== Cerebrospinal fluid proteome of old non-transgenic mice (rows 1–314 of 629) ==

Cerebrospinal fluid was collected from aged wild-type littermates of APPPS1 amyloid-model mice and digested for label-free proteomics. Cerebrospinal fluid proteins derive from blood plasma and from the choroid plexus and brain tissue, so plasma proteins sit alongside brain-derived ones.

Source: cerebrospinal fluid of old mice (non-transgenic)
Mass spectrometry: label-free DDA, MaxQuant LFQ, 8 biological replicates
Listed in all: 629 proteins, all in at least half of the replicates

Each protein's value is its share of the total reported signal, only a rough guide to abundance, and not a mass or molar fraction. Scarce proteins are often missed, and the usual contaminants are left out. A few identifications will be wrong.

rank	gene	name	share (%)
1	Alb	Albumin	50
2	Tf	Serotransferrin	11
3	Ptgds	Prostaglandin-H2 D-isomerase	6.7
4	Ttr	Transthyretin	6.2
5	Cst3	Cystatin-C	3.6
6	Enpp2	Autotaxin	1.8
7	Ahsg	Alpha-2-HS-glycoprotein	1.1
8	Clu	Clusterin	1.1
9	Hpx	Hemopexin	0.79
10	Sparcl1	SPARC-like protein 1	0.75
11	Chgb	Secretogranin-1	0.67
12	Apoe	Apolipoprotein E	0.63
13	Nrcam	Neuronal cell adhesion molecule	0.58
14	Gc	Vitamin D-binding protein	0.54
15	Gsn	Gelsolin	0.53
16	Pcsk1n	ProSAAS	0.53
17	C3	Complement C3	0.43
18	Scg3	Secretogranin-3	0.42
19	Kng1	Kininogen-1	0.4
20	Apod	Apolipoprotein D	0.4
21	Apoa1	Apolipoprotein A-I	0.38
22	P01864	Ig gamma-2A chain C region secreted form	0.38
23	Cp	Ceruloplasmin	0.33
24	Serpina3k	Serine protease inhibitor A3K	0.29
25	Plg	Plasminogen	0.27
26	Aplp1	Amyloid beta precursor like protein 1	0.24
27	Ces1c	Carboxylesterase 1C	0.23
28	Fn1	Fibronectin	0.22
29	Cfh	Complement factor H	0.21
30	Sod1	Superoxide dismutase [Cu-Zn]	0.19
31	B2m	Beta-2-microglobulin	0.18
32	Scg2	Secretogranin-2	0.18
33	Pzp	Pregnancy zone protein	0.17
34	C4b	Complement C4-B	0.17
35	Vtn	Vitronectin	0.17
36	Serpinc1	Antithrombin-III	0.17
37	Serpina1d	Alpha-1-antitrypsin 1-4	0.15
38	Mug1	Murinoglobulin-1	0.14
39	Chga	Chromogranin-A	0.14
40	Ckb	Creatine kinase B-type	0.13
41	Apoa4	Apolipoprotein A-IV	0.12
42	Fgb	Fibrinogen beta chain	0.12
43	Agt	Angiotensinogen	0.12
44	A2m	Alpha-2-macroglobulin-P	0.12
45	Serpina1b	Alpha-1-antitrypsin 1-2	0.12
46	Ighg2b	Immunoglobulin heavy constant gamma 2B	0.12
47	Igfbp2	Insulin-like growth factor-binding protein 2	0.11
48	App	Amyloid-beta precursor protein	0.11
49	Fga	Fibrinogen alpha chain	0.1
50	Cdh2	Cadherin-2	0.1
51	Ckm	Creatine kinase M-type	0.1
52	Hexb	Beta-hexosaminidase subunit beta	0.1
53	Ncam1	Neural cell adhesion molecule 1	0.097
54	Uba52/Rps27a/Ubb/…	Ubiquitin-ribosomal protein eL40 fusion protein	0.097
55	Chl1	Neural cell adhesion molecule L1-like protein	0.096
56	Scg5	Neuroendocrine protein 7B2	0.095
57	Serpina1e	Alpha-1-antitrypsin 1-5	0.087
58	Aldoa	Fructose-bisphosphate aldolase A	0.079
59	Dbi	Acyl-CoA-binding protein	0.076
60	Cntn1	Contactin-1	0.076
61	Fgg	Fibrinogen gamma chain	0.076
62	P06330	Ig heavy chain V region AC38 205.12	0.073
63	Pkm	Pyruvate kinase PKM	0.071
64	Ppia	Peptidyl-prolyl cis-trans isomerase A	0.07
65	Ctsb	Cathepsin B	0.065
66	Hrg	Histidine-rich glycoprotein	0.065
67	Penk	Proenkephalin-A	0.064
68	Cfb	Complement factor B	0.064
69	Fetub	Fetuin-B	0.062
70	Ighm	Immunoglobulin heavy constant mu	0.06
71	Hp	Haptoglobin	0.059
72	Got1	Aspartate aminotransferase, cytoplasmic	0.058
73	Ctss	Cathepsin S	0.058
74	Aplp2	Amyloid beta precursor like protein 2	0.053
75	Cpe	Carboxypeptidase E	0.052
76	Gapdh	Glyceraldehyde-3-phosphate dehydrogenase	0.052
77	Ighg1	Ig gamma-1 chain C region secreted form	0.052
78	Serpinf2	Alpha-2-antiplasmin	0.051
79	Igkc	Immunoglobulin kappa constant	0.05
80	Apoh	Beta-2-glycoprotein 1	0.05
81	Inhca	Inhibitor of carbonic anhydrase	0.05
82	Igf2	Insulin-like growth factor 2	0.05
83	Ctsl	Procathepsin L	0.049
84	Afm	Afamin	0.049
85	Dkk3	Dickkopf-related protein 3	0.048
86	Bcan	Brevican core protein	0.047
87	Pla2g7	Platelet-activating factor acetylhydrolase	0.047
88	Serpinf1	Pigment epithelium-derived factor	0.046
89	Spp1	Osteopontin	0.046
90	Gfap	Glial fibrillary acidic protein	0.045
91	Lsamp	Limbic system-associated membrane protein	0.045
92	Tpi1	Triosephosphate isomerase	0.043
93	Pam	Peptidyl-glycine alpha-amidating monooxygenase	0.043
94	Clstn1	Calsyntenin-1	0.042
95	Sema7a	Semaphorin-7A	0.041
96	Ca3	Carbonic anhydrase 3	0.04
97	Eno1	Alpha-enolase	0.04
98	Mb	Myoglobin	0.039
99	Serping1	Plasma protease C1 inhibitor	0.037
100	Serpina3n	Serine protease inhibitor A3N	0.036
101	Nucb1	Nucleobindin-1	0.036
102	F2	Prothrombin	0.035
103	Apoa2	Apolipoprotein A-II	0.035
104	Lyz2	Lysozyme C-2	0.035
105	Sez6l2	Seizure 6-like protein 2	0.034
106	Rbp4	Retinol-binding protein 4	0.034
107	Igfbp6	Insulin-like growth factor-binding protein 6	0.034
108	Coch	Cochlin	0.033
109	Prnp	Major prion protein	0.033
110	Orm1	Alpha-1-acid glycoprotein 1	0.032
111	Col1a1	Collagen alpha-1(I) chain	0.032
112	Cfd	Complement factor D	0.031
113	Ctsz	Cathepsin Z	0.031
114	Qsox1	Sulfhydryl oxidase 1	0.029
115	Vim	Vimentin	0.029
116	Ldhb	L-lactate dehydrogenase B chain	0.028
117	Ntm	Neurotrimin	0.027
118	Ptprn2	Receptor-type tyrosine-protein phosphatase N2	0.027
119	Sparc	SPARC	0.027
120	Mdh1	Malate dehydrogenase, cytoplasmic	0.026
121	F5	Coagulation factor V	0.026
122	Crtac1	Cartilage acidic protein 1	0.025
123	Pgk1	Phosphoglycerate kinase 1	0.024
124	P03987	Ig gamma-3 chain C region	0.024
125	Pcolce	Procollagen C-endopeptidase enhancer 1	0.023
126	Itih2	Inter-alpha-trypsin inhibitor heavy chain H2	0.023
127	Thy1	Thy-1 membrane glycoprotein	0.023
128	Nell2	Protein kinase C-binding protein NELL2	0.023
129	Pltp	Phospholipid transfer protein	0.023
130	Ca2	Carbonic anhydrase 2	0.022
131	Cntn2	Contactin-2	0.022
132	Igfbp3	Insulin-like growth factor-binding protein 3	0.022
133	Ptprz1	Receptor-type tyrosine-protein phosphatase zeta	0.021
134	Nptxr	Neuronal pentraxin receptor	0.021
135	Aebp1	Adipocyte enhancer-binding protein 1	0.02
136	Ecm1	Extracellular matrix protein 1	0.02
137	Clstn3	Calsyntenin-3	0.02
138	Ogn	Mimecan	0.019
139	Fbln1	Fibulin-1	0.019
140	P01645	Ig kappa chain V-V region HP 93G7	0.018
141	Pebp1	Phosphatidylethanolamine-binding protein 1	0.018
142	Cfi	Complement factor I	0.017
143	Vstm2a	V-set and transmembrane domain-containing protein 2A	0.017
144	Man2b1	Lysosomal alpha-mannosidase	0.017
145	Sod3	Extracellular superoxide dismutase [Cu-Zn]	0.016
146	Itih4	Inter alpha-trypsin inhibitor, heavy chain 4	0.016
147	Mup2	Major urinary protein 2	0.016
148	Eno3	Beta-enolase	0.015
149	Gm2a	Ganglioside GM2 activator	0.015
150	Sorl1	Sortilin-related receptor	0.015
151	Igfbp5	Insulin-like growth factor-binding protein 5	0.015
152	Fam3c	Protein FAM3C	0.015
153	Il1rap	Interleukin-1 receptor accessory protein	0.015
154	Efemp1	EGF-containing fibulin-like extracellular matrix protein 1	0.015
155	Chi3l1	Chitinase-3-like protein 1	0.015
156	Cycs	Cytochrome c, somatic	0.014
157	Serpina6	Corticosteroid-binding globulin	0.014
158	C1qb	Complement C1q subcomponent subunit B	0.014
159	Nptx1	Neuronal pentraxin-1	0.014
160	Ldha	L-lactate dehydrogenase A chain	0.014
161	Hcrt	Hypocretin neuropeptide precursor	0.014
162	Igfbp4	Insulin-like growth factor-binding protein 4	0.014
163	F12	Coagulation factor XII	0.013
164	Gpld1	Phosphatidylinositol-glycan-specific phospholipase D	0.013
165	Fstl1	Follistatin-related protein 1	0.013
166	Gstm1	Glutathione S-transferase Mu 1	0.013
167	Psap	Prosaposin	0.013
168	Csf1r	Macrophage colony-stimulating factor 1 receptor	0.013
169	Aldh1a1	Aldehyde dehydrogenase 1A1	0.013
170	Lgals3bp	Galectin-3-binding protein	0.013
171	Rnase4	Ribonuclease 4	0.012
172	Epdr1	Mammalian ependymin-related protein 1	0.012
173	Tkt	Transketolase	0.012
174	Mup20	Major urinary protein 20	0.012
175	Ywhaz	14-3-3 protein zeta/delta	0.012
176	Timp2	Metalloproteinase inhibitor 2	0.012
177	Gpi	Glucose-6-phosphate isomerase	0.011
178	Cdh13	Cadherin-13	0.011
179	Man1a1	Mannosyl-oligosaccharide 1,2-alpha-mannosidase IA	0.011
180	Gpr37	Prosaposin receptor GPR37	0.011
181	Serpind1	Heparin cofactor 2	0.011
182	Serpina1c	Alpha-1-antitrypsin 1-3	0.01
183	Itih1	Inter-alpha-trypsin inhibitor heavy chain H1	0.01
184	Pik3ip1	Phosphoinositide-3-kinase-interacting protein 1	0.01
185	Atp6ap1	V-type proton ATPase subunit S1	0.0098
186	Ambp	Protein AMBP	0.0096
187	Ly6h	Lymphocyte antigen 6H	0.0095
188	Cacna2d1	Voltage-dependent calcium channel subunit alpha-2/delta-1	0.0095
189	Nrxn3	Neurexin-3	0.0094
190	Pnoc	Prepronociceptin	0.0094
191	Gstp1	Glutathione S-transferase P 1	0.0094
192	Selenbp1/Selenbp2	Methanethiol oxidase	0.0094
193	Clec3b	Tetranectin	0.0092
194	C8a	Complement component C8 alpha chain	0.009
195	Pianp	PILR alpha-associated neural protein	0.009
196	Adamts1	A disintegrin and metalloproteinase with thrombospondin motifs 1	0.009
197	Azgp1	Zinc-alpha-2-glycoprotein	0.0089
198	Col1a2	Collagen alpha-2(I) chain	0.0089
199	Ptma	Prothymosin alpha	0.0088
200	C9	Complement component C9	0.0086
201	Cfl1	Cofilin-1	0.0084
202	Sorcs2	VPS10 domain-containing receptor SorCS2	0.0084
203	Omg	Oligodendrocyte-myelin glycoprotein	0.0083
204	Ywhae	14-3-3 protein epsilon	0.0082
205	C1qc	Complement C1q subcomponent subunit C	0.0081
206	Ecrg4	Augurin	0.008
207	Negr1	Neuronal growth regulator 1	0.008
208	Nrxn1	Neurexin-1	0.008
209	Acta1/Actc1/Acta2/…	Actin, alpha skeletal muscle	0.0079
210	Pglyrp1	Peptidoglycan recognition protein 1	0.0079
211	Reln	Reelin	0.0078
212	Efnb3	Ephrin-B3	0.0078
213	Cpq	Carboxypeptidase Q	0.0077
214	Lamb2	Laminin subunit beta-2	0.0077
215	C1qa	Complement C1q subcomponent subunit A	0.0076
216	Park7	Parkinson disease protein 7 homolog	0.0076
217	C2	Complement C2	0.0075
218	Celsr2	Cadherin EGF LAG seven-pass G-type receptor 2	0.0075
219	Itih3	Inter-alpha-trypsin inhibitor heavy chain H3	0.0075
220	Ctsd	Cathepsin D	0.0074
221	Akr1b1	Aldo-keto reductase family 1 member B1	0.0074
222	Tmsb10	Thymosin beta-10	0.0073
223	Tppp3	Tubulin polymerization-promoting protein family member 3	0.0072
224	Prrt3	Proline-rich transmembrane protein 3	0.0071
225	Prdx6	Peroxiredoxin-6	0.007
226	Lum	Lumican	0.007
227	Eno2	Gamma-enolase	0.0067
228	Igfbp7	Insulin-like growth factor-binding protein 7	0.0067
229	Pgam1	Phosphoglycerate mutase 1	0.0067
230	Fgfr1	Fibroblast growth factor receptor 1	0.0066
231	Ctsa	Lysosomal protective protein	0.0066
232	Uchl1	Ubiquitin carboxyl-terminal hydrolase isozyme L1	0.0066
233	Neo1	Neogenin	0.0066
234	C5	Complement C5	0.0066
235	Myoc	Myocilin	0.0065
236	P01878	Ig alpha chain C region	0.0064
237	Hspa5	Endoplasmic reticulum chaperone BiP	0.0063
238	Aldoc	Fructose-bisphosphate aldolase C	0.0063
239	Sst	Somatostatin	0.0062
240	Msn	Moesin	0.0061
241	C8b	Complement component C8 beta chain	0.0061
242	Ace	Angiotensin-converting enzyme	0.0061
243	Dag1	Dystroglycan 1	0.006
244	Dpysl2	Dihydropyrimidinase-related protein 2	0.006
245	Hspa8	Heat shock cognate 71 kDa protein	0.0059
246	Aldh1a2	Retinal dehydrogenase 2	0.0057
247	Pgam2	Phosphoglycerate mutase 2	0.0057
248	Hmgb1	High mobility group protein B1	0.0057
249	Tmsb4x	Thymosin beta-4	0.0056
250	Pygm	Glycogen phosphorylase, muscle form	0.0056
251	Heg1	Protein HEG homolog 1	0.0055
252	Ak1	Adenylate kinase isoenzyme 1	0.0055
253	Sez6l	Seizure 6-like protein	0.0055
254	Cadm3	Cell adhesion molecule 3	0.0055
255	P01631	Ig kappa chain V-II region 26-10	0.0055
256	Nid1	Nidogen-1	0.0055
257	Pcp4	Calmodulin regulator protein PCP4	0.0055
258	Tcn2	Transcobalamin-2	0.0054
259	Npc2	NPC intracellular cholesterol transporter 2	0.0054
260	Itih5	Inter-alpha-trypsin inhibitor heavy chain H5	0.0054
261	Dcn	Decorin	0.0053
262	Pgm1	Phosphoglucomutase-1	0.0053
263	Arhgdia	Rho GDP-dissociation inhibitor 1	0.0053
264	Egfr	Epidermal growth factor receptor	0.0051
265	Cadm4	Cell adhesion molecule 4	0.0051
266	Ly86	Lymphocyte antigen 86	0.0051
267	Hspg2	Basement membrane-specific heparan sulfate proteoglycan core protein	0.0051
268	Selenop	Selenoprotein P	0.005
269	Nppc	C-type natriuretic peptide	0.0048
270	Ywhag	14-3-3 protein gamma	0.0048
271	Mup1	Major urinary protein 1	0.0047
272	Cpb2	Carboxypeptidase B2	0.0047
273	Klkb1	Plasma kallikrein	0.0047
274	Epha4	Ephrin type-A receptor 4	0.0047
275	Spock2	Testican-2	0.0047
276	Ifnar2	Interferon alpha/beta receptor 2	0.0047
277	Plxnb2	Plexin-B2	0.0046
278	Pros1	Vitamin K-dependent protein S	0.0046
279	Serpini1	Neuroserpin	0.0046
280	Nfasc	Neurofascin	0.0046
281	Calca	Calcitonin gene-related peptide 1	0.0045
282	Nxph1	Neurexophilin-1	0.0045
283	Mup3	Major urinary protein 3	0.0045
284	S100a6	Protein S100-A6	0.0044
285	Npdc1	Neural proliferation differentiation and control protein 1	0.0044
286	Igkv6-17	Immunoglobulin kappa chain variable 6-17	0.0044
287	Gpc1	Glypican-1	0.0043
288	Cadm1	Cell adhesion molecule 1	0.0043
289	Prap1	Proline-rich acidic protein 1	0.0043
290	Lamc1	Laminin subunit gamma-1	0.0043
291	Taldo1	Transaldolase	0.0042
292	Lrp1	Prolow-density lipoprotein receptor-related protein 1	0.0042
293	Glul	Glutamine synthetase	0.0042
294	Nptn	Neuroplastin	0.0042
295	Mfge8	Lactadherin	0.0042
296	Gdi1	Rab GDP dissociation inhibitor alpha	0.0041
297	Ccn3	CCN family member 3	0.0041
298	Lag3	Lymphocyte activation gene 3 protein	0.0041
299	Alcam	CD166 antigen	0.004
300	Spon1	Spondin-1	0.004
301	Dsp	Desmoplakin	0.004
302	Enpp5	Ectonucleotide pyrophosphatase/phosphodiesterase family member 5	0.004
303	Ncam2	Neural cell adhesion molecule 2	0.0039
304	Mgp	Matrix Gla protein	0.0039
305	Ncan	Neurocan core protein	0.0039
306	Dpt	Dermatopontin	0.0039
307	Hsp90ab1	Heat shock protein HSP 90-beta	0.0039
308	Ptprn	Receptor-type tyrosine-protein phosphatase-like N	0.0039
309	Calr	Calreticulin	0.0038
310	Igkv12-41	Immunoglobulin kappa chain variable 12-41	0.0038
311	Lyve1	Lymphatic vessel endothelial hyaluronic acid receptor 1	0.0037
312	Cpn2	Carboxypeptidase N subunit 2	0.0037
313	Fmod	Fibromodulin	0.0037
314	P01843	Ig lambda-1 chain C region	0.0036

Albumin, serotransferrin, prostaglandin-H2 D-isomerase, transthyretin and cystatin-C dominate, as expected for cerebrospinal fluid. Brain-derived proteins such as clusterin, apolipoprotein E, secretogranins and neuronal cell adhesion molecule are well represented. Several immunoglobulin constant regions are present.